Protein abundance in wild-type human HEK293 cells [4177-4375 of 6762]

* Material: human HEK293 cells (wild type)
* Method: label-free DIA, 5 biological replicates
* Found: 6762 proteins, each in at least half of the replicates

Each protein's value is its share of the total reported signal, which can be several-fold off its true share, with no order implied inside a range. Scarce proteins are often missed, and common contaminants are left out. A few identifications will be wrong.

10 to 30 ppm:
Mitochondrial potassium channel ATP-binding subunit (ABCB8); Lysosomal acid phosphatase (ACP2); Actin-related protein 5 (ACTR5); ATPase family gene 2 protein homolog B (AFG2B); 1-acyl-sn-glycerol-3-phosphate acyltransferase delta (AGPAT4); A-kinase anchor protein 13 (AKAP13); RAC-alpha serine/threonine-protein kinase (AKT1); UDP-N-acetylglucosamine transferase subunit ALG13 (ALG13); Alpha-1,3/1,6-mannosyltransferase ALG2 (ALG2); Anaphase-promoting complex subunit 16 (ANAPC16); Amyloid beta precursor protein binding family B member 1 (APBB1); Apolipoprotein E (APOE); E3 ubiquitin-protein ligase ARIH2 (ARIH2); Serine/threonine-protein kinase ATR (ATR); BAR/IMD domain-containing adapter protein 2 (BAIAP2); B-cell lymphoma/leukemia 10 (BCL10); BLOC-1-related complex subunit 6 (BORCS6); Breast cancer metastasis-suppressor 1-like protein (BRMS1L); Peregrin (BRPF1); Protein Njmu-R1 (C17orf75); Voltage-dependent calcium channel subunit alpha-2/delta-1 (CACNA2D1); Adenylyl cyclase-associated protein 2 (CAP2); Caveolae-associated protein 1 (CAVIN1); Coiled-coil and C2 domain-containing protein 1B (CC2D1B); Coiled-coil domain-containing protein 71L (CCDC71L); Cyclin-H (CCNH); Mitochondrial tRNA methylthiotransferase CDK5RAP1 (CDK5RAP1); Centrosomal protein of 55 kDa (CEP55); Chromodomain-helicase-DNA-binding protein 7 (CHD7); COX assembly mitochondrial protein homolog (CMC1).
Cytochrome c oxidase assembly protein COX18, mitochondrial (COX18); Cytochrome c oxidase subunit 7B, mitochondrial (COX7B); Protein CREG1 (CREG1); Alpha-catulin (CTNNAL1); Pre-mRNA-splicing factor CWC25 homolog (CWC25); Serine/threonine-protein kinase DCLK1 (DCLK1); mRNA-decapping enzyme 1B (DCP1B); m7GpppX diphosphatase (DCPS); Deoxycytidylate deaminase (DCTD); Putative hydrolase DDAH2 (DDAH2); Decreased expression in renal and prostate cancer protein (DERPC); Protein diaphanous homolog 2 (DIAPH2); Protein diaphanous homolog 3 (DIAPH3); Disco-interacting protein 2 homolog B (DIP2B); Homeobox protein DLX-5 (DLX5/DLX2); Protein DPCD (DPCD); Ribonuclease 3 (DROSHA); Erythroid differentiation-related factor 1 (EDRF1); Eukaryotic translation initiation factor 4E transporter (EIF4ENIF1); Endonuclease domain-containing 1 protein (ENDOD1); Glutamate-rich protein 1 (ERICH1); Exocyst complex component 1 (EXOC1); Protein FAM114A2 (FAM114A2); Protein FAM32A (FAM32A); Fanconi anemia group D2 protein (FANCD2); F-box/LRR-repeat protein 20 (FBXL20); Grancalcin (GCA); Geranylgeranyl pyrophosphate synthase (GGPS1); G kinase-anchoring protein 1 (GKAP1); Protein GOLM2 (GOLM2).
Golgi SNAP receptor complex member 1 (GOSR1); Gelsolin (GSN); Maleylacetoacetate isomerase (GSTZ1); Transcription initiation factor IIA subunit 1 (GTF2A1); Holocytochrome c-type synthase (HCCS); HEAT repeat-containing protein 5B (HEATR5B); E3 ubiquitin-protein ligase HECTD3 (HECTD3); HIRA-interacting protein 3 (HIRIP3); Biotin--protein ligase (HLCS); Hydroxymethylglutaryl-CoA lyase, mitochondrial (HMGCL); Homeobox protein Hox-A11 (HOXA11); Huntingtin (HTT); Integrator complex subunit 12 (INTS12); Integrator complex subunit 5 (INTS5); Probable E3 ubiquitin-protein ligase IRF2BPL (IRF2BPL); Integrin alpha-6 (ITGA6); Integrin alpha-V (ITGAV); Histone acetyltransferase KAT2A (KAT2A); Katanin p80 WD40 repeat-containing subunit B1 (KATNB1); Lysine-specific demethylase 2B (KDM2B); Kinase D-interacting substrate of 220 kDa (KIDINS220); Kelch-like protein 11 (KLHL11); Galectin-3 (LGALS3); Protein lin-9 homolog (LIN9); VIP36-like protein (LMAN2L); Leucine-rich repeat-containing protein 57 (LRRC57); Mitochondrial assembly of ribosomal large subunit protein 1 (MALSU1); Dual specificity mitogen-activated protein kinase kinase 3 (MAP2K3); Mitogen-activated protein kinase kinase kinase 20 (MAP3K20); Mitogen-activated protein kinase 12 (MAPK12).
Methyl-CpG-binding domain protein 2 (MBD2); [F-actin]-monooxygenase MICAL3 (MICAL3); E3 ubiquitin-protein ligase Midline-1 (MID1); Motor neuron and pancreas homeobox protein 1 (MNX1); Mortality factor 4-like protein 1 (MORF4L1); MRG/MORF4L-binding protein (MRGBP); Large ribosomal subunit protein mL40 (MRPL40); DNA mismatch repair protein Msh3 (MSH3); NADH-ubiquinone oxidoreductase chain 5 (MT-ND5); N-alpha-acetyltransferase 35, NatC auxiliary subunit (NAA35); Neuralized-like protein 4 (NEURL4); NF-X1-type zinc finger protein NFXL1 (NFXL1); Homeobox protein Nkx-2.4 (NKX2-4); Nucleolar protein 8 (NOL8); NOP protein chaperone 1 (NOPCHAP1); Neurogranin (NRGN); Histone-lysine N-methyltransferase NSD3 (NSD3); E3 SUMO-protein ligase NSE2 (NSMCE2); 5'(3')-deoxyribonucleotidase, cytosolic type (NT5C); Oxysterol-binding protein-related protein 2 (OSBPL2); Deubiquitinase OTUD6B (OTUD6B); Oxidation resistance protein 1 (OXR1); PAXIP1-associated glutamate-rich protein 1 (PAGR1); Propionyl-CoA carboxylase beta chain, mitochondrial (PCCB); Protocadherin-7 (PCDH7); Pre-mRNA cleavage complex 2 protein Pcf11 (PCF11); mRNA (2'-O-methyladenosine-N(6)-)-methyltransferase (PCIF1); PCNA-associated factor (PCLAF); Phosducin-like protein (PDCL); 6-phosphofructo-2-kinase/fructose-2,6-bisphosphatase 3 (PFKFB3).
Phosphatidylinositol 4-kinase beta (PI4KB); GPI ethanolamine phosphate transferase 2, catalytic subunit (PIGG); Phosphatidylserine decarboxylase proenzyme, mitochondrial (PISD); Plexin-A1 (PLXNA1); Protein O-mannose kinase (POMK); Proteasome maturation protein (POMP); Ribonuclease P protein subunit p29 (POP4); Protein phosphatase 1E (PPM1E); Neurabin-1 (PPP1R9A); Serine/threonine-protein phosphatase 2A 55 kDa regulatory subunit B delta isoform (PPP2R2D); Exopolyphosphatase PRUNE1 (PRUNE1); Protein tyrosine phosphatase type IVA 2 (PTP4A2); Nicotinate-nucleotide pyrophosphorylase [carboxylating] (QPRT); Ras-related protein Rab-27A (RAB27A); RAF proto-oncogene serine/threonine-protein kinase (RAF1); Ras-related protein Ral-B (RALB); Retinol dehydrogenase 10 (RDH10); MHC class II regulatory factor RFX1 (RFX1); RILP-like protein 1 (RILPL1); E3 ubiquitin-protein ligase RLIM (RLIM); E3 ubiquitin-protein ligase RNF167 (RNF167); E3 ubiquitin-protein ligase RNF213 (RNF213); E3 ubiquitin-protein ligase RNF220 (RNF220); Protein strawberry notch homolog 1 (SBNO1); Protein sidekick-2 (SDK2); Serine dehydratase-like (SDSL); Protein transport protein Sec61 subunit alpha isoform 2 (SEC61A2); Protein sel-1 homolog 1 (SEL1L); Sentrin-specific protease 1 (SENP1); Sideroflexin-3 (SFXN3).
SH3 domain-binding protein 4 (SH3BP4); Anion exchange protein 2 (SLC4A2); Sarcolemmal membrane-associated protein (SLMAP); SWI/SNF-related matrix-associated actin-dependent regulator of chromatin subfamily A member 2 (SMARCA2); Nonsense-mediated mRNA decay factor SMG9 (SMG9); Vinexin (SORBS3); Serum response factor-binding protein 1 (SRFBP1); Afadin- and alpha-actinin-binding protein (SSX2IP); StAR-related lipid transfer protein 7, mitochondrial (STARD7); STE20/SPS1-related proline-alanine-rich protein kinase (STK39); Syntaxin-10 (STX10); Syntaxin-16 (STX16); Syntaxin-binding protein 1 (STXBP1); Syntaxin-binding protein 4 (STXBP4); Transforming acidic coiled-coil-containing protein 1 (TACC1); Antigen peptide transporter 2 (TAP2); RISC-loading complex subunit TARBP2 (TARBP2); TBC1 domain family member 5 (TBC1D5); Serine/threonine-protein kinase TBK1 (TBK1); Transcriptional enhancer factor TEF-5 (TEAD3); Teneurin-3 (TENM3); Transcription factor AP-4 (TFAP4); tRNA (32-2'-O)-methyltransferase regulator THADA (THADA); Probable tRNA(His) guanylyltransferase (THG1L); Metalloproteinase inhibitor 1 (TIMP1); Tight junction protein 2 (TJP2); Mitochondrial import receptor subunit TOM6 homolog (TOMM6); Torsin-1B (TOR1B); Apoptosis-stimulating of p53 protein 2 (TP53BP2); Thiopurine S-methyltransferase (TPMT).
TSC22 domain family protein 4 (TSC22D4); Transcription termination factor 2 (TTF2); TELO2-interacting protein 1 homolog (TTI1); Terminal uridylyltransferase 4 (TUT4); UDP-glucose:glycoprotein glucosyltransferase 2 (UGGT2); 2-hydroxyacylsphingosine 1-beta-galactosyltransferase (UGT8); Ubiquitin carboxyl-terminal hydrolase 15 (USP15); Ubiquitin carboxyl-terminal hydrolase 16 (USP16); Protein UXT (UXT); Vang-like protein 1 (VANGL1); Vacuole membrane protein 1 (VMP1); Vacuolar protein sorting-associated protein 11 homolog (VPS11); Bifunctional 3'-5' exonuclease/ATP-dependent helicase WRN (WRN); DNA repair protein XRCC3 (XRCC3); Protein YIPF5 (YIPF5); Protein archease (ZBTB8OS); Zinc finger CCHC domain-containing protein 17 (ZCCHC17); Zinc finger protein 414 (ZNF414); Zinc finger protein 768 (ZNF768).